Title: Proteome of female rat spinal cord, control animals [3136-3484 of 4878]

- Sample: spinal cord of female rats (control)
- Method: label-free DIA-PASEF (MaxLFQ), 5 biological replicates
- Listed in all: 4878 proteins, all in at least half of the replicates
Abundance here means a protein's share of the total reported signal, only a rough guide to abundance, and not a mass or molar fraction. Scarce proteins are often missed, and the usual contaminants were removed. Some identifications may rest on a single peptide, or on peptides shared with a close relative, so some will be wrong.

3136. Arl5a ADP-ribosylation factor-like protein 5A [P51646] — 21 ppm
3137. Abcc5 ATP-binding cassette sub-family C member 5 [Q9QYM0] — 21 ppm
3138. Pak5 Serine/threonine-protein kinase PAK 5 [D4A280] — 21 ppm
3139. Fam234a Protein FAM234A [Q5M7W6] — 21 ppm
3140. Tsc22d4 TSC22 domain family protein 4 [Q3B8N7] — 21 ppm
3141. Plbd2 Putative phospholipase B-like 2 [Q4QQW8] — 21 ppm
3142. Ogfr Opioid growth factor receptor [Q9QXY4] — 21 ppm
3143. Cdc73 Parafibromin [Q4V8C8] — 21 ppm
3144. Tdrp Testis development-related protein [Q498E2] — 21 ppm
3145. Ndel1 Nuclear distribution protein nudE-like 1 [Q78PB6] — 21 ppm
3146. Slc5a7 High affinity choline transporter 1 [Q9JMD7] — 21 ppm
3147. Faim Fas apoptotic inhibitory molecule 1 [Q8R5H8] — 21 ppm
3148. Mrpl17 Large ribosomal subunit protein bL17m [Q6PDW6] — 21 ppm
3149. Trim23 E3 ubiquitin-protein ligase TRIM23 [P36407] — 21 ppm
3150. Ugcg Ceramide glucosyltransferase [Q9R0E0] — 21 ppm
3151. Map4k3 Mitogen-activated protein kinase kinase kinase kinase 3 [Q924I2] — 21 ppm
3152. Hikeshi Protein Hikeshi [Q5M808] — 21 ppm
3153. Tpcn1 Two pore calcium channel protein 1 [Q9WTN5] — 21 ppm
3154. Stat5b Signal transducer and activator of transcription 5B [P52632] — 21 ppm
3155. Yipf4 Protein YIPF4 [Q5M7T4] — 21 ppm
3156. Ssu72 RNA polymerase II subunit A C-terminal domain phosphatase SSU72 [Q4KLK9] — 21 ppm
3157. Ptpn5 Tyrosine-protein phosphatase non-receptor type 5 [P35234] — 21 ppm
3158. Spns1 Protein spinster homolog 1 [Q2YDU8] — 21 ppm
3159. Slc29a2 Equilibrative nucleoside transporter 2 [O54699] — 21 ppm
3160. Spag1 Sperm-associated antigen 1 [Q5U2X2] — 21 ppm
3161. Ctu2 Cytoplasmic tRNA 2-thiolation protein 2 [Q3B7U4] — 21 ppm
3162. Frmd8 FERM domain-containing protein 8 [Q5U2R3] — 21 ppm
3163. Zfyve21 Zinc finger FYVE domain-containing protein 21 [D3ZVP7] — 21 ppm
3164. Rcan1 Calcipressin-1 [Q6IN33] — 21 ppm
3165. Sidt1 SID1 transmembrane family member 1 [Q6Q3F5] — 21 ppm
3166. Ttc39b Tetratricopeptide repeat protein 39B [D3ZC96] — 21 ppm
3167. Akr1c15 Aldo-keto reductase family 1 member C15 [D3ZF77] — 21 ppm
3168. Glra3 Glycine receptor subunit alpha-3 [P24524] — 21 ppm
3169. Zdhhc5 Palmitoyltransferase ZDHHC5 [Q2THW7] — 21 ppm
3170. Scg3 Secretogranin-3 [P47868] — 21 ppm
3171. Ugt1a1/Ugt1a2/Ugt1a3/… UDP-glucuronosyltransferase 1A1 [Q64550] — 21 ppm
3172. Bcl2l1 Bcl-2-like protein 1 [P53563] — 21 ppm
3173. Pafah2 Platelet-activating factor acetylhydrolase 2, cytoplasmic [P83006] — 21 ppm
3174. Scn3b Sodium channel regulatory subunit beta-3 [Q9JK00] — 21 ppm
3175. Clcn2 Chloride channel protein 2 [P35525] — 21 ppm
3176. Syngr2 Synaptogyrin-2 [O54980] — 21 ppm
3177. Kcnj3 G protein-activated inward rectifier potassium channel 1 [P63251] — 21 ppm
3178. Jakmip1 Janus kinase and microtubule-interacting protein 1 [Q3SWS9] — 21 ppm
3179. S100a10 Protein S100-A10 [P05943] — 21 ppm
3180. Fbxo30 F-box only protein 30 [Q5XI67] — 21 ppm
3181. Rrs1 Ribosome biogenesis regulatory protein homolog [A1A5P2] — 21 ppm
3182. Nup210 Nuclear pore membrane glycoprotein 210 [P11654] — 21 ppm
3183. Rbm5 RNA-binding protein 5 [B2GV05] — 21 ppm
3184. Mrgpre Mas-related G-protein coupled receptor member E [Q7TN40] — 21 ppm
3185. Cacng3 Voltage-dependent calcium channel gamma-3 subunit [Q8VHX0] — 21 ppm
3186. Fastkd2 FAST kinase domain-containing protein 2, mitochondrial [Q5M7V7] — 21 ppm
3187. Slc6a6 Sodium- and chloride-dependent taurine transporter [P31643] — 21 ppm
3188. Erbb4 Receptor tyrosine-protein kinase erbB-4 [Q62956] — 21 ppm
3189. Timm13 Mitochondrial import inner membrane translocase subunit Tim13 [P62076] — 21 ppm
3190. Reln Reelin [P58751] — 20 ppm
3191. Mrps31 Small ribosomal subunit protein mS31 [B0BN56] — 20 ppm
3192. Cbr3 Carbonyl reductase [NADPH] 3 [B2GV72] — 20 ppm
3193. Galnt1 Polypeptide N-acetylgalactosaminyltransferase 1 [Q10473] — 20 ppm
3194. Cyp2d3/Cyp2d4 Cytochrome P450 2D3 [P12938] — 20 ppm
3195. Kcna3 Potassium voltage-gated channel subfamily A member 3 [P15384] — 20 ppm
3196. Prkd1 Serine/threonine-protein kinase D1 [Q9WTQ1] — 20 ppm
3197. Smg9 Nonsense-mediated mRNA decay factor SMG9 [Q5PQS6] — 20 ppm
3198. Ap4m1 AP-4 complex subunit mu-1 [Q2PWT8] — 20 ppm
3199. Prp4k Serine/threonine-protein kinase PRP4 homolog [Q5RKH1] — 20 ppm
3200. Msi1 RNA-binding protein Musashi homolog 1 [Q8K3P4] — 20 ppm
3201. Gdap2 Ganglioside-induced differentiation-associated-protein 2 [Q66H63] — 20 ppm
3202. Tfb1m Dimethyladenosine transferase 1, mitochondrial [Q811P6] — 20 ppm
3203. Xkr4 XK-related protein 4 [Q5GH59] — 20 ppm
3204. As3mt Arsenite methyltransferase [Q8VHT6] — 20 ppm
3205. Snx15 Sorting nexin-15 [Q4V896] — 20 ppm
3206. Rhbdf1 Inactive rhomboid protein 1 [Q499S9] — 20 ppm
3207. Sh2b1 SH2B adapter protein 1 [Q62985] — 20 ppm
3208. Gtf2h2 General transcription factor IIH subunit 2 [A0JN27] — 20 ppm, seen in 4 of 5
3209. Pigu GPI-anchor transamidase component PIGU [Q8CHJ1] — 20 ppm
3210. Lrp2 Low-density lipoprotein receptor-related protein 2 [P98158] — 20 ppm, seen in 3 of 5
3211. Prrc1 Protein PRRC1 [Q3T1I4] — 20 ppm
3212. Grk6 G protein-coupled receptor kinase 6 [P97711] — 20 ppm
3213. Niban2 Protein Niban 2 [B4F7E8] — 20 ppm
3214. Itpr1 Inositol 1,4,5-trisphosphate-gated calcium channel ITPR1 [P29994] — 20 ppm
3215. Arpp19/Ensa cAMP-regulated phosphoprotein 19 [Q712U5] — 20 ppm
3216. Myo5b Unconventional myosin-Vb [P70569] — 20 ppm
3217. Begain Brain-enriched guanylate kinase-associated protein [O88881] — 20 ppm
3218. Rnf141 RING finger protein 141 [Q6IV57] — 20 ppm
3219. Nif3l1 NIF3-like protein 1 [Q4V7D6] — 20 ppm
3220. Commd3 COMM domain-containing protein 3 [Q6P9U3] — 20 ppm
3221. Slc33a1 Acetyl-coenzyme A transporter 1 [Q6AYY8] — 20 ppm
3222. Anp32e Acidic leucine-rich nuclear phosphoprotein 32 family member E [Q5XIE0] — 20 ppm
3223. Cdc37l1 Hsp90 co-chaperone Cdc37-like 1 [Q5XIC3] — 20 ppm
3224. Pdcd4 Programmed cell death protein 4 [Q9JID1] — 20 ppm
3225. Npl N-acetylneuraminate lyase [Q66H59] — 20 ppm
3226. Tinagl1 Tubulointerstitial nephritis antigen-like [Q9EQT5] — 20 ppm
3227. Lpcat2 Lysophosphatidylcholine acyltransferase 2 [P0C1Q3] — 20 ppm
3228. Smim12 Small integral membrane protein 12 [D4ACP2] — 20 ppm
3229. S100a6 Protein S100-A6 [P05964] — 20 ppm
3230. Scn9a Sodium channel protein type 9 subunit alpha [O08562] — 20 ppm
3231. Pggt1b Geranylgeranyl transferase type-1 subunit beta [P53610] — 20 ppm
3232. Sema4f Semaphorin-4F [Q9Z143] — 20 ppm
3233. Tmem186 Transmembrane protein 186 [Q4KLZ1] — 20 ppm
3234. Abcd1 ATP-binding cassette sub-family D member 1 [D3ZHR2] — 20 ppm
3235. Acss3 Acyl-CoA synthetase short-chain family member 3, mitochondrial [A0A0G2K047] — 20 ppm
3236. Amdhd2 N-acetylglucosamine-6-phosphate deacetylase [Q5BJY6] — 20 ppm
3237. Spred2 Sprouty-related, EVH1 domain-containing protein 2 [Q3C2P8] — 20 ppm
3238. Il6st Interleukin-6 receptor subunit beta [P40190] — 20 ppm
3239. Ncf1 Neutrophil cytosolic factor 1 [F1M707] — 20 ppm
3240. Acvr1 Activin receptor type-1 [P80201] — 20 ppm
3241. Plod3 Multifunctional procollagen lysine hydroxylase and glycosyltransferase LH3 [Q5U367] — 20 ppm
3242. Bin2 Bridging integrator 2 [Q68FR2] — 20 ppm
3243. Dna2 DNA replication ATP-dependent helicase/nuclease DNA2 [D3ZG52] — 20 ppm
3244. Tor1aip2 Torsin-1A-interacting protein 2 [Q6P752] — 20 ppm
3245. Katna1/Katnal1 Katanin p60 ATPase-containing subunit A1 [Q6E0V2] — 20 ppm
3246. Dph2 2-(3-amino-3-carboxypropyl)histidine synthase subunit 2 [Q568Y2] — 20 ppm
3247. Scn7a Sodium channel protein type 7 subunit alpha [F1LQQ7] — 19 ppm
3248. F11r Junctional adhesion molecule A [Q9JHY1] — 19 ppm
3249. Gnl3 Guanine nucleotide-binding protein-like 3 [Q811S9] — 19 ppm
3250. Ada Adenosine deaminase [Q920P6] — 19 ppm
3251. Ddo D-aspartate oxidase [D3ZDM7] — 19 ppm
3252. Crppa D-ribitol-5-phosphate cytidylyltransferase [Q5S6T3] — 19 ppm
3253. Scaf8 SR-related and CTD-associated factor 8 [Q63623] — 19 ppm
3254. Gar1 H/ACA ribonucleoprotein complex subunit 1 [Q6AYA1] — 19 ppm
3255. Creb1 Cyclic AMP-responsive element-binding protein 1 [P15337] — 19 ppm
3256. Abcg2 Broad substrate specificity ATP-binding cassette transporter ABCG2 [Q80W57] — 19 ppm
3257. Commd5 COMM domain-containing protein 5 [Q9ERR2] — 19 ppm
3258. Ppp2r2c Serine/threonine-protein phosphatase 2A 55 kDa regulatory subunit B gamma isoform [P97888] — 19 ppm
3259. Tsc1 Hamartin [Q9Z136] — 19 ppm
3260. Synj2 Synaptojanin-2 [O55207] — 19 ppm
3261. Pcdh8 Protocadherin-8 [D3ZE55] — 19 ppm
3262. Irf2bpl Probable E3 ubiquitin-protein ligase IRF2BPL [Q5EIC4] — 19 ppm
3263. Sst Somatostatin [P60042] — 19 ppm
3264. Entpd1 Ectonucleoside triphosphate diphosphohydrolase 1 [P97687] — 19 ppm
3265. Edf1 Endothelial differentiation-related factor 1 [P69736] — 19 ppm
3266. Ppp4r1 Serine/threonine-protein phosphatase 4 regulatory subunit 1 [Q8VI02] — 19 ppm
3267. Mvb12a Multivesicular body subunit 12A [Q6P777] — 19 ppm
3268. Anapc5 Anaphase-promoting complex subunit 5 [A1L1K3] — 19 ppm
3269. Slc30a7 Zinc transporter 7 [Q5BJM8] — 19 ppm
3270. Slc25a42 Mitochondrial coenzyme A transporter SLC25A42 [P0C546] — 19 ppm
3271. Scg5 Neuroendocrine protein 7B2 [P27682] — 19 ppm
3272. Nxf1 Nuclear RNA export factor 1 [O88984] — 19 ppm
3273. Os9 Protein OS-9 [Q5RKH6] — 19 ppm
3274. Rpa2 Replication protein A 32 kDa subunit [Q63528] — 19 ppm
3275. Ccdc90b Coiled-coil domain-containing protein 90B, mitochondrial [Q4V897] — 19 ppm
3276. Bzw2 eIF5-mimic protein 1 [Q9WTT7] — 19 ppm
3277. Gls2 Glutaminase liver isoform, mitochondrial [P28492] — 19 ppm
3278. Cdc27 Cell division cycle protein 27 homolog [Q4V8A2] — 19 ppm
3279. Kxd1 KxDL motif-containing protein 1 [Q5M853] — 19 ppm
3280. Timm17a Mitochondrial import inner membrane translocase subunit Tim17-A [O35092] — 19 ppm
3281. Lrrc41 Leucine-rich repeat-containing protein 41 [Q5M9H1] — 19 ppm
3282. Dus3l tRNA-dihydrouridine(47) synthase [NAD(P)(+)]-like [Q3KRC5] — 19 ppm
3283. Tanc1 Protein TANC1 [Q6F6B3] — 19 ppm
3284. Hsd11b1 11-beta-hydroxysteroid dehydrogenase 1 [P16232] — 19 ppm
3285. Cacng4 Voltage-dependent calcium channel gamma-4 subunit [Q8VHW9] — 19 ppm
3286. Mt-atp8 ATP synthase F(0) complex subunit 8 [P11608] — 19 ppm
3287. Clcn7 H(+)/Cl(-) exchange transporter 7 [P51799] — 19 ppm
3288. Crtc1 CREB-regulated transcription coactivator 1 [Q157S1] — 19 ppm
3289. Adcy6 Adenylate cyclase type 6 [Q03343] — 19 ppm
3290. Arrb2 Beta-arrestin-2 [P29067] — 19 ppm
3291. Drp2 Dystrophin-related protein 2 [Q9EPA0] — 19 ppm
3292. Retreg1 Reticulophagy regulator 1 [Q5FVM3] — 19 ppm
3293. Vwa1 von Willebrand factor A domain-containing protein 1 [Q642A6] — 19 ppm
3294. Zcrb1 Zinc finger CCHC-type and RNA-binding motif-containing protein 1 [Q499V6] — 19 ppm
3295. Dym Dymeclin [B4F766] — 19 ppm
3296. Slc12a7 Solute carrier family 12 member 7 [Q5RK27] — 19 ppm
3297. Lrrn1 Leucine-rich repeat neuronal protein 1 [Q32Q07] — 19 ppm
3298. Pxn Paxillin [Q66H76] — 19 ppm
3299. Lgals5/Lgals9 Galectin-5 [P47967] — 19 ppm
3300. Afap1 Actin filament-associated protein 1 [Q8VH46] — 19 ppm
3301. Myo10 Unconventional myosin-X [D3ZJP6] — 19 ppm
3302. Pttg1ip Pituitary tumor-transforming gene 1 protein-interacting protein [Q6P767] — 19 ppm
3303. Nsg2 Neuronal vesicle trafficking-associated protein 2 [Q3KR51] — 19 ppm, seen in 4 of 5
3304. Bst2 Bone marrow stromal antigen 2 [Q811A2] — 19 ppm, seen in 3 of 5
3305. Pnck Calcium/calmodulin-dependent protein kinase type 1B [O70150] — 19 ppm
3306. Ttc19 Tetratricopeptide repeat protein 19, mitochondrial [D4A6D7] — 19 ppm
3307. Phlpp1 PH domain leucine-rich repeat protein phosphatase 1 [Q9WTR8] — 19 ppm
3308. Strada STE20-related kinase adapter protein alpha [Q7TNZ6] — 18 ppm
3309. Snrk SNF-related serine/threonine-protein kinase [Q63553] — 18 ppm
3310. Pqbp1 Polyglutamine-binding protein 1 [Q6PCT5] — 18 ppm
3311. Tap2 Antigen peptide transporter 2 [P36372] — 18 ppm
3312. Ccdc43 Coiled-coil domain-containing protein 43 [Q5BK07] — 18 ppm
3313. Itpr3 Inositol 1,4,5-trisphosphate-gated calcium channel ITPR3 [Q63269] — 18 ppm
3314. Rela Transcription factor p65 [Q7TQN4] — 18 ppm
3315. G4 Uncharacterized protein C6orf47 homolog [Q6MG51] — 18 ppm
3316. Pck1 Phosphoenolpyruvate carboxykinase, cytosolic [GTP] [P07379] — 18 ppm, seen in 4 of 5
3317. Ensa Alpha-endosulfine [P60841] — 18 ppm
3318. Gorasp1 Golgi reassembly-stacking protein 1 [O35254] — 18 ppm
3319. Nasp Nuclear autoantigenic sperm protein [Q66HD3] — 18 ppm
3320. Cnot10 CCR4-NOT transcription complex subunit 10 [Q5XIA4] — 18 ppm
3321. Mcf2l Guanine nucleotide exchange factor DBS [Q63406] — 18 ppm
3322. Ube2f NEDD8-conjugating enzyme UBE2F [Q5U203] — 18 ppm
3323. Map3k12 Mitogen-activated protein kinase kinase kinase 12 [Q63796] — 18 ppm
3324. Rnf34 E3 ubiquitin-protein ligase RNF34 [Q6AYH3] — 18 ppm
3325. Usf2 Upstream stimulatory factor 2 [Q63665] — 18 ppm
3326. Tmem255a Transmembrane protein 255A [Q7TMP6] — 18 ppm
3327. Pdzd2 PDZ domain-containing protein 2 [Q9QZR8] — 18 ppm
3328. Apoa1 Apolipoprotein A-I [P04639] — 18 ppm
3329. Timmdc1 Complex I assembly factor TIMMDC1, mitochondrial [Q6AY94] — 18 ppm
3330. Osgepl1 tRNA N6-adenosine threonylcarbamoyltransferase, mitochondrial [Q4V7F3] — 18 ppm
3331. Akap1 A-kinase anchor protein 1, mitochondrial [O88884] — 18 ppm
3332. Adarb1 Double-stranded RNA-specific editase 1 [P51400] — 18 ppm
3333. Cspg5 Chondroitin sulfate proteoglycan 5 [Q9ERQ6] — 18 ppm
3334. Cstf1 Cleavage stimulation factor subunit 1 [Q5BJQ6] — 18 ppm
3335. Ttl Tubulin--tyrosine ligase [Q9QXJ0] — 18 ppm
3336. Clcn5 H(+)/Cl(-) exchange transporter 5 [P51796] — 18 ppm
3337. Txndc15 Thioredoxin domain-containing protein 15 [Q5BJT4] — 18 ppm
3338. Hspa14 Heat shock 70 kDa protein 14 [Q6AYB4] — 18 ppm
3339. Grb14 Growth factor receptor-bound protein 14 [O88900] — 18 ppm
3340. Lrfn1 Leucine-rich repeat and fibronectin type III domain-containing protein 1 [P0C7J6] — 18 ppm
3341. Zhx2 Zinc fingers and homeoboxes protein 2 [Q80VX4] — 18 ppm
3342. Xkr6 XK-related protein 6 [Q5GH57] — 18 ppm
3343. Spg21 Maspardin [Q5XIC4] — 18 ppm
3344. Gpx3 Glutathione peroxidase 3 [P23764] — 18 ppm
3345. Tap1 Antigen peptide transporter 1 [P36370] — 18 ppm
3346. Thg1l Probable tRNA(His) guanylyltransferase [Q5M965] — 18 ppm
3347. Rpusd4 Pseudouridylate synthase RPUSD4, mitochondrial [Q4QQT0] — 18 ppm
3348. Grin2a Glutamate receptor ionotropic, NMDA 2A [Q00959] — 18 ppm
3349. Ogfrl1 Opioid growth factor receptor-like protein 1 [Q4KLH3] — 18 ppm
3350. Ggact Gamma-glutamylaminecyclotransferase [Q4KM86] — 18 ppm
3351. Neu1 Sialidase-1 [Q99PW3] — 18 ppm
3352. Zfand6 AN1-type zinc finger protein 6 [Q6DGF4] — 18 ppm
3353. Pik3cb Phosphatidylinositol 4,5-bisphosphate 3-kinase catalytic subunit beta isoform [Q9Z1L0] — 18 ppm
3354. Golim4 Golgi integral membrane protein 4 [Q5BJK8] — 18 ppm
3355. Epb41l4b Band 4.1-like protein 4B [B2RYE5] — 18 ppm
3356. Gnb3 Guanine nucleotide-binding protein G(I)/G(S)/G(T) subunit beta-3 [P52287] — 18 ppm
3357. Cblb E3 ubiquitin-protein ligase CBL-B [Q8K4S7] — 18 ppm
3358. Tarbp2 RISC-loading complex subunit TARBP2 [Q3SWU0] — 18 ppm
3359. Fkbpl FK506-binding protein-like [Q6MG81] — 18 ppm
3360. Decr2 Peroxisomal 2,4-dienoyl-CoA reductase [(3E)-enoyl-CoA-producing] [Q9Z2M4] — 18 ppm
3361. Lgmn Legumain [Q9R0J8] — 18 ppm
3362. Ppp1r1b Protein phosphatase 1 regulatory subunit 1B [Q6J4I0] — 18 ppm
3363. Slc27a2 Long-chain fatty acid transport protein 2 [P97524] — 18 ppm
3364. Cand2 Cullin-associated NEDD8-dissociated protein 2 [Q9R0L4] — 18 ppm
3365. Mpped2 Metallophosphoesterase MPPED2 [B1WBP0] — 18 ppm
3366. Btd Biotinidase [Q5FVF9] — 18 ppm
3367. Smarcd2 SWI/SNF-related matrix-associated actin-dependent regulator of chromatin subfamily D member 2 [O54772] — 18 ppm
3368. Rhbdd3 Rhomboid domain-containing protein 3 [Q642B3] — 18 ppm
3369. Fez1 Fasciculation and elongation protein zeta-1 [P97577] — 18 ppm
3370. Ctdnep1 CTD nuclear envelope phosphatase 1 [Q3B7T6] — 18 ppm
3371. Itgb3 Integrin beta-3 [Q8R2H2] — 18 ppm
3372. Plpp1 Phospholipid phosphatase 1 [O08564] — 18 ppm
3373. Tac1 Protachykinin-1 [P06767] — 18 ppm, seen in 3 of 5
3374. Sharpin Sharpin [Q9EQL9] — 18 ppm
3375. Riox2 Ribosomal oxygenase 2 [Q8CFC1] — 18 ppm
3376. Serpina3l Serine protease inhibitor A3L [P05544] — 17 ppm
3377. Dgkz Diacylglycerol kinase zeta [O08560] — 17 ppm
3378. Pla2g6 85/88 kDa calcium-independent phospholipase A2 [P97570] — 17 ppm
3379. Pard3 Partitioning defective 3 homolog [Q9Z340] — 17 ppm
3380. Specc1l Cytospin-A [Q2KN99] — 17 ppm
3381. Mib2 E3 ubiquitin-protein ligase MIB2 [Q68LP1] — 17 ppm
3382. Niban1 Protein Niban 1 [Q9ESN0] — 17 ppm
3383. Kcnip2/Kcnip4 A-type potassium channel modulatory protein KCNIP2 [Q9JM59] — 17 ppm, seen in 4 of 5
3384. Yipf3 Protein YIPF3 [Q6TUD4] — 17 ppm
3385. Tmem19 Transmembrane protein 19 [Q6P726] — 17 ppm
3386. Polr1a DNA-directed RNA polymerase I subunit RPA1 [O54889] — 17 ppm
3387. Homer3 Homer protein homolog 3 [Q9Z2X5] — 17 ppm
3388. Tmem63c Osmosensitive cation channel TMEM63C [D3ZNF5] — 17 ppm
3389. Nfat5 Nuclear factor of activated T-cells 5 [D3ZGB1] — 17 ppm
3390. Igsf9b Protein turtle homolog B [D3ZB51] — 17 ppm
3391. Vezt Vezatin [Q5XI52] — 17 ppm
3392. Ss18l1 Calcium-responsive transcription coactivator [Q91XJ0] — 17 ppm
3393. Thoc5 THO complex subunit 5 homolog [Q68FX7] — 17 ppm
3394. Srek1 Splicing regulatory glutamine/lysine-rich protein 1 [Q9JKL7] — 17 ppm
3395. Slco3a1 Solute carrier organic anion transporter family member 3A1 [Q99N02] — 17 ppm
3396. Akt2 RAC-beta serine/threonine-protein kinase [P47197] — 17 ppm
3397. Grip1 Glutamate receptor-interacting protein 1 [P97879] — 17 ppm
3398. Ecel1 Endothelin-converting enzyme-like 1 [Q9JHL3] — 17 ppm
3399. Sstr2 Somatostatin receptor type 2 [P30680] — 17 ppm, seen in 3 of 5
3400. Slc25a15 Mitochondrial ornithine transporter 1 [A0A0G2K309] — 17 ppm
3401. Rilpl1 RILP-like protein 1 [D3ZUQ0] — 17 ppm
3402. Ca4 Carbonic anhydrase 4 [P48284] — 17 ppm
3403. Brinp3 BMP/retinoic acid-inducible neural-specific protein 3 [Q8K1M7] — 17 ppm
3404. Pts 6-pyruvoyl tetrahydrobiopterin synthase [P27213] — 17 ppm
3405. Impa2 Inositol monophosphatase 2 [Q8CIN7] — 17 ppm
3406. Aup1 Lipid droplet-regulating VLDL assembly factor AUP1 [A1L134] — 17 ppm
3407. Rbm45 RNA-binding protein 45 [Q8CFD1] — 17 ppm
3408. Wdsub1 WD repeat, SAM and U-box domain-containing protein 1 [Q5FVN8] — 17 ppm
3409. Dennd11 DENN domain-containing protein 11 [Q0PGW2] — 17 ppm
3410. Rab26 Ras-related protein Rab-26 [P51156] — 17 ppm
3411. Nrp1 Neuropilin-1 [Q9QWJ9] — 17 ppm
3412. Psmb9 Proteasome subunit beta type-9 [P28077] — 17 ppm
3413. Khdrbs2 KH domain-containing, RNA-binding, signal transduction-associated protein 2 [Q920F3] — 17 ppm
3414. Fem1b Protein fem-1 homolog B [P0C6P7] — 17 ppm
3415. Rbm10 RNA-binding protein 10 [P70501] — 17 ppm
3416. Scly Selenocysteine lyase [Q68FT9] — 17 ppm
3417. Fhip1b FHF complex subunit HOOK-interacting protein 1B [Q66H54] — 17 ppm
3418. Scd2 Stearoyl-CoA desaturase 2 [Q6P7B9] — 17 ppm
3419. Ttr Transthyretin [P02767] — 17 ppm
3420. Prr3 Proline-rich protein 3 [Q6MG07] — 17 ppm
3421. Alpl Alkaline phosphatase, tissue-nonspecific isozyme [P08289] — 17 ppm
3422. Tax1bp3 Tax1-binding protein 3 [Q4QQV1] — 17 ppm
3423. Lrrc8d Volume-regulated anion channel subunit LRRC8D [Q5U308] — 17 ppm
3424. Psmb8 Proteasome subunit beta type-8 [P28064] — 17 ppm
3425. Ift81 Intraflagellar transport protein 81 homolog [P83829] — 17 ppm
3426. Cyp2d10/Cyp2d26/Cyp2d3/… Cytochrome P450 2D10 [P12939] — 17 ppm, seen in 4 of 5
3427. Znf830 Zinc finger protein 830 [Q3MHS2] — 17 ppm
3428. Nudt18 8-oxo-dGDP phosphatase NUDT18 [Q641Y7] — 16 ppm
3429. Myl1/Myl3 Myosin light chain 1/3, skeletal muscle isoform [P02600] — 16 ppm, seen in 3 of 5
3430. Dnah1 Dynein axonemal heavy chain 1 [Q63164] — 16 ppm, seen in 4 of 5
3431. Rgs19 Regulator of G-protein signaling 19 [O70521] — 16 ppm
3432. Kctd10 BTB/POZ domain-containing adapter for CUL3-mediated RhoA degradation protein 3 [Q7TPL3] — 16 ppm
3433. Mthfd2l Bifunctional methylenetetrahydrofolate dehydrogenase/cyclohydrolase 2, mitochondrial [D3ZUA0] — 16 ppm
3434. Mrgpra Mas-related G-protein coupled receptor member A [Q7TN49] — 16 ppm
3435. Tcf25 Ribosome quality control complex subunit TCF25 [A0A8I6ASZ5] — 16 ppm
3436. Palld Palladin [P0C5E3] — 16 ppm
3437. Jpt1 Jupiter microtubule associated homolog 1 [Q6AXU6] — 16 ppm
3438. Jph4 Junctophilin-4 [Q69FB3] — 16 ppm
3439. Shank2 SH3 and multiple ankyrin repeat domains protein 2 [Q9QX74] — 16 ppm
3440. Nudt1 Oxidized purine nucleoside triphosphate hydrolase [P53369] — 16 ppm
3441. Zdhhc3 Palmitoyltransferase ZDHHC3 [Q2TGK3] — 16 ppm
3442. Pds5a/Pds5b Sister chromatid cohesion protein PDS5 homolog A [A4L9P7] — 16 ppm
3443. Hk2 Hexokinase-2 [P27881] — 16 ppm
3444. Man2a1 Alpha-mannosidase 2 [P28494] — 16 ppm
3445. A2m Alpha-2-macroglobulin [P06238] — 16 ppm
3446. Chrna4 Neuronal acetylcholine receptor subunit alpha-4 [P09483] — 16 ppm
3447. Neto2 Neuropilin and tolloid-like protein 2 [C6K2K4] — 16 ppm
3448. Keap1 Kelch-like ECH-associated protein 1 [P57790] — 16 ppm
3449. Pcsk1 Neuroendocrine convertase 1 [P28840] — 16 ppm
3450. Ndc1 Nucleoporin NDC1 [Q6AXN4] — 16 ppm
3451. Synpo2 Synaptopodin-2 [D4A702] — 16 ppm
3452. Kti12 Protein KTI12 homolog [Q5I0L7] — 16 ppm
3453. Aif1 Allograft inflammatory factor 1 [P55009] — 16 ppm
3454. Adcy2 Adenylate cyclase type 2 [P26769] — 16 ppm
3455. Stx17 Syntaxin-17 [Q9Z158] — 16 ppm
3456. Cwc27 Spliceosome-associated protein CWC27 homolog [Q5XIB2] — 16 ppm
3457. Fmc1 Protein FMC1 homolog [Q4G012] — 16 ppm
3458. Aox1 Aldehyde oxidase 1 [Q9Z0U5] — 16 ppm
3459. Tmem67 Meckelin [P0C152] — 16 ppm
3460. Stbd1 Starch-binding domain-containing protein 1 [Q5FVN1] — 16 ppm
3461. Tmem150c Transmembrane protein 150C [B5DFH9] — 16 ppm
3462. RT1-Db1 Rano class II histocompatibility antigen, D-1 beta chain [P18211] — 16 ppm, seen in 3 of 5
3463. Arl2bp ADP-ribosylation factor-like protein 2-binding protein [Q4V8C5] — 16 ppm
3464. Cyp20a1 Cytochrome P450 20A1 [Q6P7D4] — 16 ppm
3465. Tmem214 Transmembrane protein 214 [A1L1L2] — 16 ppm
3466. Polb DNA polymerase beta [P06766] — 16 ppm
3467. Eloa Elongin-A [Q63187] — 16 ppm
3468. Pigw Glucosaminyl-phosphatidylinositol-acyltransferase PIGW [Q7TSN4] — 16 ppm, seen in 4 of 5
3469. Grip2 Glutamate receptor-interacting protein 2 [Q9WTW1] — 16 ppm
3470. Gab2 GRB2-associated-binding protein 2 [Q9EQH1] — 16 ppm
3471. Fcgrt IgG receptor FcRn large subunit p51 [P13599] — 16 ppm
3472. Ankrd34a Ankyrin repeat domain-containing protein 34A [Q5BJT1] — 16 ppm
3473. Coq2 4-hydroxybenzoate polyprenyltransferase, mitochondrial [Q499N4] — 16 ppm, seen in 4 of 5
3474. Nanp N-acylneuraminate-9-phosphatase [Q5M969] — 16 ppm
3475. Akap6 A-kinase anchor protein 6 [Q9WVC7] — 16 ppm
3476. Ptgr1 Prostaglandin reductase 1 [P97584] — 16 ppm
3477. Cdk11b Cyclin-dependent kinase 11B [P46892] — 16 ppm
3478. Fbxo45 F-box/SPRY domain-containing protein 1 [P0CH38] — 16 ppm
3479. Slc35f6 Solute carrier family 35 member F6 [Q5RKH7] — 16 ppm, seen in 4 of 5
3480. Lipa Lysosomal acid lipase/cholesteryl ester hydrolase [Q64194] — 16 ppm
3481. Xab2 Pre-mRNA-splicing factor SYF1 [Q99PK0] — 16 ppm
3482. Cd93 Complement component C1q receptor [Q9ET61] — 16 ppm
3483. Kcnc2 Voltage-gated potassium channel KCNC2 [P22462] — 16 ppm
3484. Ciao3 Cytosolic iron-sulfur assembly component 3 [Q5BK18] — 16 ppm